**Arabidopsis thaliana At3g23540, Serine aminopeptidase S33 domain-containing protein [AT3G23540]**

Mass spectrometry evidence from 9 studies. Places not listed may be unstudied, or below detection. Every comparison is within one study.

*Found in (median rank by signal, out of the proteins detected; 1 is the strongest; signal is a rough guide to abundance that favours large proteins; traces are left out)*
* embryo	#650 of 1900 (1 study)
* seedling	#3000 of 5800 (1 study)
* root	#4200 of 7600 (3 studies, 3800 to 4600)

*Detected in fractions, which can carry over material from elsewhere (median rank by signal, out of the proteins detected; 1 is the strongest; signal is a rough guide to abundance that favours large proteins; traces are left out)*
* cultured cells, clathrin-coated vesicles	#700 of 3400 (1 study)

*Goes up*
* Arabidopsis thaliana plants | nitrogen starvation vs control with nitrogen, in atg5 knockout | 4.2x (n=4)
* Arabidopsis thaliana plants | nitrogen starvation vs control with nitrogen, in atg7 knockout | 1.8x (n=4)
* Arabidopsis thaliana plants | nitrogen starvation vs control with nitrogen, in atg8 nine-gene mutant | 2.2x (n=4)

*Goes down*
* Arabidopsis thaliana plants | carbon starvation vs control with carbon, in atg5 knockout | 1.9x (n=4)

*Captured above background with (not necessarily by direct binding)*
* transgenic Arabidopsis thaliana seedlings expressing TurboID fusions, grown 16 days on 14N or 15N medium | BIN2-YFP-TurboID vs YFP-YFP-TurboID proximity labeling | 17x (n=2)
* streptavidin pull-downs of biotinylated proteins from 4-day-old Arabidopsis thaliana seedlings | PNET1-TurboID pull-down vs wild type | quantified only in PNET1-TurboID (n=2)